# Pseudomonas putida PP_4259 (Iron-sulfur cluster-binding protein) [Q88F40]

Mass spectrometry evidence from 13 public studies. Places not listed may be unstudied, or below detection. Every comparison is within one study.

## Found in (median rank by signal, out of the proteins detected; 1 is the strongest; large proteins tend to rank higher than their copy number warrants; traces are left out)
- cultured cells; no. 880 of 2000 (13 studies, middle half 700 to 1000)

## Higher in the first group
- engineered Pseudomonas putida KT2440 strain 2162 cells; gacA deletion vs parent strain: 1.5-fold (n=4)
- engineered Pseudomonas putida KT2440 strain grown in M9 minimal medium; L-malate added to D-alanine vs D-alanine alone: 1.6-fold (n=3)
- cells of engineered Pseudomonas putida KT2440 strains; high sugar mixture vs glucose minimal medium, evolved strain LSM1: 1.7-fold (n=4)
- Pseudomonas putida KT2440 engineered strain 2595; 24 h vs 8 h in deepwell plates: 1.8-fold (n=3)
- Pseudomonas putida KT2440 engineered strain 2595; 48 h vs 8 h in deepwell plates: 1.9-fold (n=3)
- Pseudomonas putida KT2440 engineered strain 2595; 48 h vs 8 h in tubes: 1.6-fold (n=3)
- Pseudomonas putida KT2440 CRISPRi strains engineered for isoprenol production; CRISPRi PP_0751+PP_0815+PP_4189 vs control strain: 3.7-fold (n=3)
- Pseudomonas putida KT2440 CRISPRi strains engineered for isoprenol production; CRISPRi PP_0813+PP_0814+PP_0815 vs control strain: 3.3-fold (n=3)

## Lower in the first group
- Pseudomonas putida KT2440 strain HGL0496 cultured in M9 glucose medium; isoprenol vs no isoprenol: 4.3-fold (n=3)
- Pseudomonas putida KT2440 strain HGL0500 cultured in M9 glucose medium; isoprenol vs no isoprenol: 6.1-fold (n=3)
- Pseudomonas putida KT2440 strain HGL0638 cultured in M9 glucose medium; isoprenol vs no isoprenol: 6.9-fold (n=3)
- Pseudomonas putida KT2440 strain HGL0640 cultured in M9 glucose medium; isoprenol vs no isoprenol: 4.8-fold (n=3)
- Pseudomonas putida KT2440 CRISPRi strains engineered for isoprenol production; CRISPRi PP_0751+PP_4191 vs control strain: 3.1-fold (n=3)